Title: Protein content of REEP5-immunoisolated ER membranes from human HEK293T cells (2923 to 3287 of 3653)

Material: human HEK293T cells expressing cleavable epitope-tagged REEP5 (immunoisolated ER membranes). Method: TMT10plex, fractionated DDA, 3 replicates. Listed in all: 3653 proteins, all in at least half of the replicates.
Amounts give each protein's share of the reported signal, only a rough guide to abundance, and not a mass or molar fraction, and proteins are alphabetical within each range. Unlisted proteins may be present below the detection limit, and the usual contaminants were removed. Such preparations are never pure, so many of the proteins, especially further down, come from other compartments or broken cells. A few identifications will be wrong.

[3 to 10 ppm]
gene_name	accession	protein	usual_location
AASDH	Q4L235	Beta-alanine-activating enzyme	
ABL1	P00519	Tyrosine-protein kinase ABL1	cytoplasm and cytoskeleton
ACOX3	O15254	Peroxisomal acyl-coenzyme A oxidase 3	peroxisome
ADGRL3	Q9HAR2	Adhesion G protein-coupled receptor L3	cell membrane and postsynaptic cell membrane
AGO3	Q9H9G7	Protein argonaute-3	cytoplasm and p-body
AHI1	Q8N157	Jouberin	cytoplasm and cytoskeleton
AIDA	Q96BJ3	Axin interactor, dorsalization-associated protein	
AKT1	P31749	RAC-alpha serine/threonine-protein kinase	cytoplasm and nucleus
ALG10	Q5BKT4	Dol-P-Glc:Glc(2)Man(9)GlcNAc(2)-PP-Dol alpha-1,2-glucosyltransferase	endoplasmic reticulum
ANXA1	P04083	Annexin A1	nucleus and cytoplasm
ARB2A	Q8WUF8	Cotranscriptional regulator ARB2A	nucleus and cytoplasm
ARHGAP22	Q7Z5H3	Rho GTPase-activating protein 22	cytoplasm and nucleus
ARMC8	Q8IUR7	Armadillo repeat-containing protein 8	nucleus and cytoplasm
ARMC9	Q7Z3E5	LisH domain-containing protein ARMC9	cytoplasm and cytoskeleton
ASAH1	Q13510	Acid ceramidase	lysosome and secreted
ASXL1	Q8IXJ9	Polycomb group protein ASXL1	nucleus
ASXL2	Q76L83	Putative Polycomb group protein ASXL2	nucleus
ATF7	P17544	Cyclic AMP-dependent transcription factor ATF-7	nucleus and nucleoplasm
ATG14	Q6ZNE5	Beclin 1-associated autophagy-related key regulator	cytoplasm and endoplasmic reticulum
ATP8B2	P98198	Phospholipid-transporting ATPase ID	cell membrane and endoplasmic reticulum
BAP1	Q92560	Ubiquitin carboxyl-terminal hydrolase BAP1	cytoplasm and nucleus
BDP1	A6H8Y1	Transcription factor TFIIIB component B'' homolog	nucleus
BIRC5	O15392	Baculoviral IAP repeat-containing protein 5	cytoplasm and nucleus
BMP2K	Q9NSY1	BMP-2-inducible protein kinase	nucleus
BRD1	O95696	Bromodomain-containing protein 1	nucleus and chromosome
BRK1	Q8WUW1	Protein BRICK1	cytoplasm and cytoskeleton
BTN2A1	Q7KYR7	Butyrophilin subfamily 2 member A1	membrane
C9orf72	Q96LT7	Guanine nucleotide exchange factor C9orf72	cytoplasm and nucleus
CARS2	Q9HA77	Probable cysteine--tRNA ligase, mitochondrial	mitochondrion
CBLL1	Q75N03	E3 ubiquitin-protein ligase Hakai	nucleus and nucleoplasm
CC2D2A	Q9P2K1	Coiled-coil and C2 domain-containing protein 2A	cytoplasm and cytoskeleton
CCDC25	Q86WR0	Coiled-coil domain-containing protein 25	cell membrane and endomembrane system
CCDC88C	Q9P219	Protein Daple	cytoplasm and cell junction
CCDC97	Q96F63	Coiled-coil domain-containing protein 97	nucleus
CCNY	Q8ND76	Cyclin-Y	cell membrane and nucleus
CDC45	O75419	Cell division control protein 45 homolog	nucleus and chromosome
CDC6	Q99741	Cell division control protein 6 homolog	nucleus and cytoplasm
CELSR2	Q9HCU4	Cadherin EGF LAG seven-pass G-type receptor 2	cell membrane
CEP152	O94986	Centrosomal protein of 152 kDa	cytoplasm and cytoskeleton
CEP57L1	Q8IYX8	Centrosomal protein CEP57L1	cytoplasm and cytoskeleton
CFAP410	O43822	Cilia- and flagella-associated protein 410	mitochondrion and cytoplasm
CHMP2B	Q9UQN3	Charged multivesicular body protein 2b	cytoplasm and cytosol
CIAO3	Q9H6Q4	Cytosolic iron-sulfur assembly component 3	
CLCN6	P51797	H(+)/Cl(-) exchange transporter 6	late endosome membrane
CNK3/IPCEF1	G9CGD6	CNK3/IPCEF1 fusion protein	
CNOT7	Q9UIV1	CCR4-NOT transcription complex subunit 7	nucleus and cytoplasm
COA7	Q96BR5	Cytochrome c oxidase assembly factor 7	mitochondrion
COQ8B	Q96D53	Atypical kinase COQ8B, mitochondrial	mitochondrion and cytoplasm
CPNE2	Q96FN4	Copine-2	cytoplasm and nucleus
CXXC1	Q9P0U4	CXXC-type zinc finger protein 1	nucleus
D2HGDH	Q8N465	D-2-hydroxyglutarate dehydrogenase, mitochondrial	mitochondrion
DCBLD2	Q96PD2	Discoidin, CUB and LCCL domain-containing protein 2	membrane
DEF6	Q9H4E7	Differentially expressed in FDCP 6 homolog	cytoplasm and cell membrane
DTD1	Q8TEA8	D-aminoacyl-tRNA deacylase 1	nucleus and cytoplasm
DUS2	Q9NX74	tRNA-dihydrouridine(20) synthase [NAD(P)+]-like	cytoplasm and endoplasmic reticulum
EBF3	Q9H4W6	Transcription factor COE3	nucleus
ECHDC1	Q9NTX5	Ethylmalonyl-CoA decarboxylase	cytoplasm and cytosol
ELOVL2	Q9NXB9	Very long chain fatty acid elongase 2	endoplasmic reticulum
ERAL1	O75616	GTPase Era, mitochondrial	mitochondrion
ETNK2	Q9NVF9	Ethanolamine kinase 2	
EVC	P57679	EvC complex member EVC	cell membrane and cytoplasm
EVI5L	Q96CN4	EVI5-like protein	
FADS2	O95864	Acyl-CoA 6-desaturase	endoplasmic reticulum
FAM171A1	Q5VUB5	Protein FAM171A1	cell membrane
FAT4	Q6V0I7	Protocadherin Fat 4	membrane
FBRS	Q9HAH7	Probable fibrosin-1	
FBXW8	Q8N3Y1	F-box/WD repeat-containing protein 8	cytoplasm and perinuclear region
FBXW9	Q5XUX1	F-box/WD repeat-containing protein 9	
FCHSD2	O94868	F-BAR and double SH3 domains protein 2	cytoplasm and cell junction
FEM1A	Q9BSK4	Protein fem-1 homolog A	mitochondrion and cytoplasm
FRMD6	Q96NE9	FERM domain-containing protein 6	cytoplasm and cell membrane
FRRS1L	Q9P0K9	DOMON domain-containing protein FRRS1L	cell membrane and synapse
GAK	O14976	Cyclin-G-associated kinase	cytoplasm and perinuclear region
GALNT1	Q10472	Polypeptide N-acetylgalactosaminyltransferase 1	Golgi and secreted
GALNT11	Q8NCW6	Polypeptide N-acetylgalactosaminyltransferase 11	Golgi
GKAP1	Q5VSY0	G kinase-anchoring protein 1	Golgi
GMIP	Q9P107	GEM-interacting protein	
GNL1	P36915	Guanine nucleotide-binding protein-like 1	
GPC2	Q8N158	Glypican-2	cell membrane and secreted
GPR155	Q7Z3F1	Lysosomal cholesterol signaling protein	lysosome
GRID1	Q9ULK0	Glutamate receptor ionotropic, delta-1	postsynaptic cell membrane
GTPBP10	A4D1E9	GTP-binding protein 10	nucleus and nucleolus
GXYLT2	A0PJZ3	Glucoside xylosyltransferase 2	membrane
HDAC4	P56524	Histone deacetylase 4	nucleus and cytoplasm
HEATR5A	Q86XA9	HEAT repeat-containing protein 5A	
HEXD	Q8WVB3	Hexosaminidase D	cytoplasm and nucleus
HGH1	Q9BTY7	Protein HGH1 homolog	
HHIP	Q96QV1	Hedgehog-interacting protein	cell membrane and secreted
HPS3	Q969F9	BLOC-2 complex member HPS3	cytoplasm and cytosol
HS1BP3	Q53T59	HCLS1-binding protein 3	
IMPA1	P29218	Inositol monophosphatase 1	cytoplasm
INPP4A	Q96PE3	Inositol polyphosphate-4-phosphatase type I A	early endosome membrane and recycling endosome membrane
INTS10	Q9NVR2	Integrator complex subunit 10	nucleus
INTS2	Q9H0H0	Integrator complex subunit 2	nucleus and cytoplasm
IRS2	Q9Y4H2	Insulin receptor substrate 2	cytoplasm and cytosol
ISCA2	Q86U28	Iron-sulfur cluster assembly 2 homolog, mitochondrial	mitochondrion
ISYNA1	Q9NPH2	Inositol-3-phosphate synthase 1	cytoplasm
ITGB1BP1	O14713	Integrin beta-1-binding protein 1	nucleus and cytoplasm
ITGB5	P18084	Integrin beta-5	cell membrane
IWS1	Q96ST2	Protein IWS1 homolog	nucleus
KBTBD8	Q8NFY9	Kelch repeat and BTB domain-containing protein 8	cytoplasm and cytoskeleton
KHNYN	O15037	Protein KHNYN	
KIAA0753	Q2KHM9	Protein moonraker	cytoplasm and cytoskeleton
KIAA1217	Q5T5P2	Sickle tail protein homolog	cytoplasm and cytoskeleton
KIF13B	Q9NQT8	Kinesin-like protein KIF13B	cytoplasm and cytoskeleton
KIF18B	Q86Y91	Kinesin-like protein KIF18B	nucleus and cytoplasm
KIF22	Q14807	Kinesin-like protein KIF22	nucleus and cytoplasm
KIFAP3	Q92845	Kinesin-associated protein 3	
KLHL21	Q9UJP4	Kelch-like protein 21	cytoplasm and cytoskeleton
LHFPL2	Q6ZUX7	LHFPL tetraspan subfamily member 2 protein	membrane
LRCH1	Q9Y2L9	Leucine-rich repeat and calponin homology domain-containing protein 1	cytoplasm
LRP5	O75197	Low-density lipoprotein receptor-related protein 5	membrane and endoplasmic reticulum
MAGI1	Q96QZ7	Membrane-associated guanylate kinase, WW and PDZ domain-containing protein 1	cell junction and tight junction
MAN2B2	Q9Y2E5	Epididymis-specific alpha-mannosidase	secreted
MAP2K6	P52564	Dual specificity mitogen-activated protein kinase kinase 6	nucleus and cytoplasm
MAP3K1	Q13233	Mitogen-activated protein kinase kinase kinase 1	
MAPKAP1	Q9BPZ7	Target of rapamycin complex 2 subunit MAPKAP1	cell membrane and endoplasmic reticulum
MARCHF5	Q9NX47	E3 ubiquitin-protein ligase MARCHF5	mitochondrion and endoplasmic reticulum
MEAK7	Q6P9B6	MTOR-associated protein MEAK7	membrane and cytoplasm
MED24	O75448	Mediator of RNA polymerase II transcription subunit 24	nucleus
MEIS1	O00470	Homeobox protein Meis1	nucleus
METTL17	Q9H7H0	Ribosome assembly protein METTL17, mitochondrial	mitochondrion
MEX3B	Q6ZN04	RNA-binding protein MEX3B	nucleus and cytoplasm
MINDY3	Q9H8M7	Ubiquitin carboxyl-terminal hydrolase MINDY-3	nucleus
MLF1	P58340	Myeloid leukemia factor 1	cytoplasm and nucleus
MLLT3	P42568	Protein AF-9	nucleus and chromosome
MLXIP	Q9HAP2	MLX-interacting protein	cytoplasm and nucleus
MRPS33	Q9Y291	Small ribosomal subunit protein mS33	mitochondrion
MTFR2	Q6P444	Mitochondrial fission regulator 2	mitochondrion
MTHFS	P49914	5-formyltetrahydrofolate cyclo-ligase	cytoplasm
MTMR2	Q13614	Phosphatidylinositol-3,5-bisphosphate 3-phosphatase MTMR2	cytoplasm and early endosome membrane
MYOF	Q9NZM1	Myoferlin	cell membrane and nucleus
N4BP2L2	Q92802	NEDD4-binding protein 2-like 2	
NADSYN1	Q6IA69	Glutamine-dependent NAD(+) synthetase	
NAGK	Q9UJ70	N-acetyl-D-glucosamine kinase	
NCKIPSD	Q9NZQ3	NCK-interacting protein with SH3 domain	nucleus
NDRG1	Q92597	Protein NDRG1	cytoplasm and cytosol
NECTIN2	Q92692	Nectin-2	cell membrane
NEDD8	Q15843	Ubiquitin-like protein NEDD8	nucleus
NFATC2IP	Q8NCF5	NFATC2-interacting protein	nucleus and cytoplasm
NME7	Q9Y5B8	Nucleoside diphosphate kinase homolog 7	cytoplasm and cytoskeleton
NQO1	P15559	NAD(P)H dehydrogenase [quinone] 1	cytoplasm and cytosol
NUFIP1	Q9UHK0	FMR1-interacting protein NUFIP1	nucleus
NUFIP2	Q7Z417	FMR1-interacting protein NUFIP2	nucleus and cytoplasm
NUMBL	Q9Y6R0	Numb-like protein	cytoplasm
NXN	Q6DKJ4	Nucleoredoxin	cytoplasm and cytosol
ODF2L	Q9ULJ1	Protein BCAP	cytoplasm and cytoskeleton
OGG1	O15527	N-glycosylase/DNA lyase	nucleus and nucleoplasm
OSBPL10	Q9BXB5	Oxysterol-binding protein-related protein 10	cytoplasm and cytoskeleton
OXR1	Q8N573	Oxidation resistance protein 1	mitochondrion
PARL	Q9H300	Presenilin-associated rhomboid-like protein, mitochondrial	mitochondrion and nucleus
PARP16	Q8N5Y8	Protein mono-ADP-ribosyltransferase PARP16	endoplasmic reticulum
PATJ	Q8NI35	InaD-like protein	cell junction and tight junction
PEBP1	P30086	Phosphatidylethanolamine-binding protein 1	cytoplasm
PGBD5	Q8N414	PiggyBac transposable element-derived protein 5	nucleus
PGS1	Q32NB8	CDP-diacylglycerol--glycerol-3-phosphate 3-phosphatidyltransferase, mitochondrial	mitochondrion
PHC1	P78364	Polyhomeotic-like protein 1	nucleus
PHF12	Q96QT6	PHD finger protein 12	nucleus
PHF20	Q9BVI0	PHD finger protein 20	nucleus
PHF21A	Q96BD5	PHD finger protein 21A	nucleus
PHKA2	P46019	Phosphorylase b kinase regulatory subunit alpha, liver isoform	cell membrane
PHLDB3	Q6NSJ2	Pleckstrin homology-like domain family B member 3	
PIK3CA	P42336	Phosphatidylinositol 4,5-bisphosphate 3-kinase catalytic subunit alpha isoform	
PKP2	Q99959	Plakophilin-2	nucleus and cell junction
PLCD1	P51178	1-phosphatidylinositol 4,5-bisphosphate phosphodiesterase delta-1	
PLD2	O14939	Phospholipase D2	cell membrane
PLEKHG1	Q9ULL1	Pleckstrin homology domain-containing family G member 1	
PLPBP	O94903	Pyridoxal phosphate homeostasis protein	
PLTP	P55058	Phospholipid transfer protein	secreted and nucleus
PNPLA2	Q96AD5	Patatin-like phospholipase domain-containing protein 2	lipid droplet and cell membrane
POLB	P06746	DNA polymerase beta	nucleus and cytoplasm
POP7	O75817	Ribonuclease P protein subunit p20	nucleus and nucleolus
PPM1E	Q8WY54	Protein phosphatase 1E	nucleus and cytoplasm
PPP1R13L	Q8WUF5	RelA-associated inhibitor	cytoplasm and nucleus
PRELID3B	Q9Y3B1	PRELI domain containing protein 3B	
PRKRIP1	Q9H875	PRKR-interacting protein 1	nucleus and nucleolus
PRR14	Q9BWN1	Proline-rich protein 14	chromosome and nucleus
PRXL2C	Q7RTV5	Peroxiredoxin-like 2C	
PSEN1	P49768	Presenilin-1	endoplasmic reticulum and Golgi
PTGR2	Q8N8N7	Prostaglandin reductase 2	cytoplasm
PUSL1	Q8N0Z8	tRNA pseudouridine synthase-like 1	
QSOX1	O00391	Sulfhydryl oxidase 1	Golgi and secreted
R3HDM2	Q9Y2K5	R3H domain-containing protein 2	nucleus
RAD54B	Q9Y620	DNA repair and recombination protein RAD54B	nucleus
RAVER1	Q8IY67	Ribonucleoprotein PTB-binding 1	nucleus and cytoplasm
RBL1	P28749	Retinoblastoma-like protein 1	nucleus
RCCD1	A6NED2	RCC1 domain-containing protein 1	chromosome
RECQL4	O94761	ATP-dependent DNA helicase Q4	cytoplasm and nucleus
REXO1	Q8N1G1	RNA exonuclease 1 homolog	nucleus
RFWD3	Q6PCD5	E3 ubiquitin-protein ligase RFWD3	nucleus and pml body
RIPK1	Q13546	Receptor-interacting serine/threonine-protein kinase 1	cytoplasm and cell membrane
RSBN1L	Q6PCB5	Lysine-specific demethylase RSBN1L	nucleus
RTN4RL2	Q86UN3	Reticulon-4 receptor-like 2	cell membrane and membrane raft
SBNO1	A3KN83	Protein strawberry notch homolog 1	nucleus
SCRN2	Q96FV2	Secernin-2	
SDK1	Q7Z5N4	Protein sidekick-1	cell membrane and synapse
SEC24A	O95486	Protein transport protein Sec24A	cytoplasmic vesicle and copii-coated vesicle membrane
SERAC1	Q96JX3	Protein SERAC1	mitochondrion and endoplasmic reticulum
SFMBT1	Q9UHJ3	Scm-like with four MBT domains protein 1	nucleus
SFXN4	Q6P4A7	Sideroflexin-4	mitochondrion
SH3BGRL2	Q9UJC5	SH3 domain-binding glutamic acid-rich-like protein 2	nucleus
SHROOM1	Q2M3G4	Protein Shroom1	cytoplasm and cytoskeleton
SIPA1L3	O60292	Signal-induced proliferation-associated 1-like protein 3	apical cell membrane
SIRT6	Q8N6T7	NAD-dependent protein deacylase sirtuin-6	nucleus and chromosome
SLC10A4	Q96EP9	Sodium/bile acid cotransporter 4	cell membrane
SLC18B1	Q6NT16	MFS-type transporter SLC18B1	cytoplasmic vesicle and secretory vesicle membrane
SLC35F1	Q5T1Q4	Solute carrier family 35 member F1	cytoplasmic vesicle and secretory vesicle
SMIM13	P0DJ93	Small integral membrane protein 13	membrane
SMURF1	Q9HCE7	E3 ubiquitin-protein ligase SMURF1	cytoplasm and cell membrane
SMURF2	Q9HAU4	E3 ubiquitin-protein ligase SMURF2	nucleus and cytoplasm
SNIP1	Q8TAD8	Smad nuclear-interacting protein 1	nucleus
SOWAHC	Q53LP3	Ankyrin repeat domain-containing protein SOWAHC	
SPATA20	Q8TB22	Spermatogenesis-associated protein 20	secreted
SPIDR	Q14159	DNA repair-scaffolding protein	nucleus
SSBP3	Q9BWW4	Single-stranded DNA-binding protein 3	nucleus
STARD13	Q9Y3M8	StAR-related lipid transfer protein 13	cytoplasm and membrane
STARD3	Q14849	StAR-related lipid transfer protein 3	late endosome membrane
STX2	P32856	Syntaxin-2	membrane
SYBU	Q9NX95	Syntabulin	cytoplasm and cytoskeleton
SYDE2	Q5VT97	Rho GTPase-activating protein SYDE2	
TADA3	O75528	Transcriptional adapter 3	nucleus
TAF1	P21675	Transcription initiation factor TFIID subunit 1	nucleus
TAF11	Q15544	Transcription initiation factor TFIID subunit 11	nucleus
TANC1	Q9C0D5	Protein TANC1	postsynaptic density
TBC1D23	Q9NUY8	TBC1 domain family member 23	Golgi and cytoplasmic vesicle
TBC1D9	Q6ZT07	TBC1 domain family member 9	
TCHP	Q9BT92	Trichoplein keratin filament-binding protein	cytoplasm and cytoskeleton
TEX30	Q5JUR7	Testis-expressed protein 30	
TMEM165	Q9HC07	Putative divalent cation/proton antiporter TMEM165	Golgi
TOMM20	Q15388	Mitochondrial import receptor subunit TOM20 homolog	mitochondrion
TOP3A	Q13472	DNA topoisomerase 3-alpha	mitochondrion
TRAFD1	O14545	TRAF-type zinc finger domain-containing protein 1	
TRAPPC12	Q8WVT3	Trafficking protein particle complex subunit 12	endoplasmic reticulum and nucleus
TRIM9	Q9C026	E3 ubiquitin-protein ligase TRIM9	cytoplasm and cell projection
TRMT2A	Q8IZ69	tRNA (uracil-5-)-methyltransferase homolog A	cytoplasm and cytosol
TRPV4	Q9HBA0	Transient receptor potential cation channel subfamily V member 4	cell membrane and apical cell membrane
TUBGCP4	Q9UGJ1	Gamma-tubulin complex component 4	cytoplasm and cytoskeleton
TUBGCP5	Q96RT8	Gamma-tubulin complex component 5	cytoplasm and cytoskeleton
UBR1	Q8IWV7	E3 ubiquitin-protein ligase UBR1	cytoplasm and cytosol
USP40	Q9NVE5	Ubiquitin carboxyl-terminal hydrolase 40	
VRK3	Q8IV63	Serine/threonine-protein kinase VRK3	nucleus and cytoplasm
WDR41	Q9HAD4	WD repeat-containing protein 41	cytoplasm
WDR73	Q6P4I2	Integrator complex assembly factor WDR73	cytoplasm and cytoskeleton
WDTC1	Q8N5D0	WD and tetratricopeptide repeats protein 1	
WHAMM	Q8TF30	WASP homolog-associated protein with actin, membranes and microtubules	cytoplasm and endoplasmic reticulum
WWOX	Q9NZC7	WW domain-containing oxidoreductase	cytoplasm and nucleus
YOD1	Q5VVQ6	Ubiquitin thioesterase OTU1	cytoplasm
ZBTB14	O43829	Zinc finger and BTB domain-containing protein 14	nucleus
ZBTB43	O43298	Zinc finger and BTB domain-containing protein 43	nucleus
ZBTB9	Q96C00	Zinc finger and BTB domain-containing protein 9	nucleus
ZC3H3	Q8IXZ2	Zinc finger CCCH domain-containing protein 3	nucleus
ZCCHC14	Q8WYQ9	Zinc finger CCHC domain-containing protein 14	
ZFHX3	Q15911	Zinc finger homeobox protein 3	nucleus and cytoplasm
ZFP37	Q9Y6Q3	Zinc finger protein 37 homolog	nucleus
ZFP64	Q9NTW7	Zinc finger protein 64	nucleus
ZGPAT	Q8N5A5	Zinc finger CCCH-type with G patch domain-containing protein	nucleus
ZGRF1	Q86YA3	5'-3' DNA helicase ZGRF1	nucleus
ZKSCAN5	Q9Y2L8	Zinc finger protein with KRAB and SCAN domains 5	nucleus
ZKSCAN8	Q15776	Zinc finger protein with KRAB and SCAN domains 8	nucleus
ZMYM6	O95789	Zinc finger MYM-type protein 6	nucleus
ZNF112	Q9UJU3	Zinc finger protein 112	nucleus
ZNF146	Q15072	Zinc finger protein OZF	nucleus
ZNF234	Q14588	Zinc finger protein 234	nucleus
ZNF260	Q3ZCT1	Zinc finger protein 260	nucleus
ZNF45	Q02386	Zinc finger protein 45	nucleus
ZNF511	Q8NB15	Zinc finger protein 511	nucleus
ZNF618	Q5T7W0	Zinc finger protein 618	nucleus and chromosome
ZNF644	Q9H582	Zinc finger protein 644	nucleus
ZNG1F	Q4V339	Zinc-regulated GTPase metalloprotein activator 1F	nucleus
ZSCAN31	Q96LW9	Zinc finger and SCAN domain-containing protein 31	nucleus

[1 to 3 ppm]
gene	accession	description	usual_location
ABCA3	Q99758	Phospholipid-transporting ATPase ABCA3	endosome and multivesicular body membrane
ARID3B	Q8IVW6	AT-rich interactive domain-containing protein 3B	nucleus
ARL6IP4	Q66PJ3	ADP-ribosylation factor-like protein 6-interacting protein 4	nucleus and nucleolus
ATXN7	O15265	Ataxin-7	nucleus and nucleolus
BAG1	Q99933	BAG family molecular chaperone regulator 1	nucleus and cytoplasm
BBS9	Q3SYG4	Protein PTHB1	cytoplasm and cytoskeleton
BCAS3	Q9H6U6	BCAS3 microtubule associated cell migration factor	nucleus and cytoplasm
BCKDK	O14874	Branched-chain alpha-ketoacid dehydrogenase kinase	mitochondrion
BICD1	Q96G01	Protein bicaudal D homolog 1	Golgi
BMP7	P18075	Bone morphogenetic protein 7	secreted
CARMIL1	Q5VZK9	F-actin-uncapping protein LRRC16A	cytoplasm and cytoskeleton
CASP7	P55210	Caspase-7	cytoplasm and cytosol
CAV1	Q03135	Caveolin-1	Golgi and cell membrane
CD151	P48509	CD151 antigen	cell membrane
CDYL	Q9Y232	Chromodomain Y-like protein	nucleus and chromosome
CIZ1	Q9ULV3	Cip1-interacting zinc finger protein	nucleus
CKAP2L	Q8IYA6	Cytoskeleton-associated protein 2-like	cytoplasm and cytoskeleton
CNOT9	Q92600	CCR4-NOT transcription complex subunit 9	nucleus and cytoplasm
CSTPP1	Q9H6J7	Centriolar satellite-associated tubulin polyglutamylase complex regulator 1	cytoplasm and cytoskeleton
CXADR	P78310	Coxsackievirus and adenovirus receptor	cell membrane and basolateral cell membrane
CYB5R4	Q7L1T6	Cytochrome b5 reductase 4	endoplasmic reticulum
DCP1B	Q8IZD4	mRNA-decapping enzyme 1B	cytoplasm and nucleus
DENND2B	P78524	DENN domain-containing protein 2B	cytoplasm and cell cortex
DLG3	Q92796	Disks large homolog 3	
DMXL2	Q8TDJ6	DmX-like protein 2	cytoplasmic vesicle and secretory vesicle
DSCC1	Q9BVC3	Sister chromatid cohesion protein DCC1	nucleus
E2F6	O75461	Transcription factor E2F6	nucleus
FGFR1OP2	Q9NVK5	FGFR1 oncogene partner 2	cytoplasm
FIGNL1	Q6PIW4	Fidgetin-like protein 1	nucleus and cytoplasm
FN1	P02751	Fibronectin	secreted and extracellular space
FOXP4	Q8IVH2	Forkhead box protein P4	nucleus
FRS2	Q8WU20	Fibroblast growth factor receptor substrate 2	endomembrane system
GDPGP1	Q6ZNW5	GDP-D-glucose phosphorylase 1	cytoplasm
GINS2	Q9Y248	DNA replication complex GINS protein PSF2	nucleus and chromosome
GPATCH2	Q9NW75	G patch domain-containing protein 2	nucleus and nucleolus
GTSE1	Q9NYZ3	G2 and S phase-expressed protein 1	cytoplasm and cytoskeleton
HAUS1	Q96CS2	HAUS augmin-like complex subunit 1	cytoplasm and cytoskeleton
HMGN1	P05114	Non-histone chromosomal protein HMG-14	nucleus and cytoplasm
ICE2	Q659A1	Little elongation complex subunit 2	nucleus
IFRD1	O00458	Interferon-related developmental regulator 1	
ING1	Q9UK53	Inhibitor of growth protein 1	nucleus
INPP1	P49441	Inositol polyphosphate 1-phosphatase	
IPO13	O94829	Importin-13	cytoplasm and nucleus
KDM5B	Q9UGL1	Lysine-specific demethylase 5B	nucleus
LRIF1	Q5T3J3	Ligand-dependent nuclear receptor-interacting factor 1	chromosome and nucleus
LRRC42	Q9Y546	Leucine-rich repeat-containing protein 42	
MAP2K5	Q13163	Dual specificity mitogen-activated protein kinase kinase 5	
MCM10	Q7L590	Protein MCM10 homolog	nucleus
MEF2D	Q14814	Myocyte-specific enhancer factor 2D	nucleus
MINDY2	Q8NBR6	Ubiquitin carboxyl-terminal hydrolase MINDY-2	
MYNN	Q9NPC7	Myoneurin	nucleus
NDOR1	Q9UHB4	NADPH-dependent diflavin oxidoreductase 1	cytoplasm and perinuclear region
NINL	Q9Y2I6	Ninein-like protein	cytoplasm and cytoskeleton
NPDC1	Q9NQX5	Neural proliferation differentiation and control protein 1	membrane
NR2C1	P13056	Nuclear receptor subfamily 2 group C member 1	nucleus and pml body
NRBF2	Q96F24	Nuclear receptor-binding factor 2	nucleus and cytoplasm
OSER1	Q9NX31	Oxidative stress-responsive serine-rich protein 1	
PAM16	Q9Y3D7	Mitochondrial import inner membrane translocase subunit TIM16	mitochondrion
PDCD7	Q8N8D1	Programmed cell death protein 7	nucleus
PMS1	P54277	PMS1 protein homolog 1	nucleus
PNMA2	Q9UL42	Paraneoplastic antigen Ma2	nucleus and nucleolus
PTCD1	O75127	Pentatricopeptide repeat-containing protein 1, mitochondrial	mitochondrion
PTCH1	Q13635	Protein patched homolog 1	cell membrane
RALGAPA2	Q2PPJ7	Ral GTPase-activating protein subunit alpha-2	cytoplasm
RING1	Q06587	E3 ubiquitin-protein ligase RING1	nucleus
RIPOR1	Q6ZS17	Rho family-interacting cell polarization regulator 1	cytoplasm and Golgi
RMND5B	Q96G75	E3 ubiquitin-protein transferase RMND5B	cytoplasm and cytosol
RNF185	Q96GF1	E3 ubiquitin-protein ligase RNF185	mitochondrion and endoplasmic reticulum
SASH1	O94885	SAM and SH3 domain-containing protein 1	cytoplasm
SCRN3	Q0VDG4	Secernin-3	
SDCCAG8	Q86SQ7	Serologically defined colon cancer antigen 8	cytoplasm and cytoskeleton
SLC2A13	Q96QE2	Proton myo-inositol cotransporter	cell membrane
SMOC1	Q9H4F8	SPARC-related modular calcium-binding protein 1	secreted and extracellular space
SPIRE1	Q08AE8	Protein spire homolog 1	cytoplasm and cytoskeleton
SSBP4	Q9BWG4	Single-stranded DNA-binding protein 4	nucleus
SV2A	Q7L0J3	Synaptic vesicle glycoprotein 2A	presynapse and cytoplasmic vesicle
TMEM59L	Q9UK28	Transmembrane protein 59-like	Golgi
TNKS	O95271	Poly [ADP-ribose] polymerase tankyrase-1	cytoplasm and Golgi
TRIM39	Q9HCM9	E3 ubiquitin-protein ligase TRIM39	cytoplasm and cytosol
TTC39C	Q8N584	Tetratricopeptide repeat protein 39C	
TTC7A	Q9ULT0	Tetratricopeptide repeat protein 7A	cytoplasm and cell membrane
USP37	Q86T82	Ubiquitin carboxyl-terminal hydrolase 37	nucleus and chromosome
VAV3	Q9UKW4	Guanine nucleotide exchange factor VAV3	
VPS54	Q9P1Q0	Vacuolar protein sorting-associated protein 54	Golgi and membrane
WDR13	Q9H1Z4	WD repeat-containing protein 13	nucleus
YY1AP1	Q9H869	YY1-associated protein 1	cytoplasm and nucleus
ZDHHC20	Q5W0Z9	Palmitoyltransferase ZDHHC20	Golgi and cell membrane
ZFP1	Q6P2D0	Zinc finger protein 1 homolog	nucleus
ZNF235	Q14590	Zinc finger protein 235	nucleus
ZNF407	Q9C0G0	Zinc finger protein 407	nucleus
ZNF428	Q96B54	Zinc finger protein 428	
ZNF561	Q8N587	Zinc finger protein 561	nucleus
ZNFX1	Q9P2E3	NFX1-type zinc finger-containing protein 1	mitochondrion and cytoplasm
ZNRF3	Q9ULT6	E3 ubiquitin-protein ligase ZNRF3	cell membrane
ZXDC	Q2QGD7	Zinc finger protein ZXDC	nucleus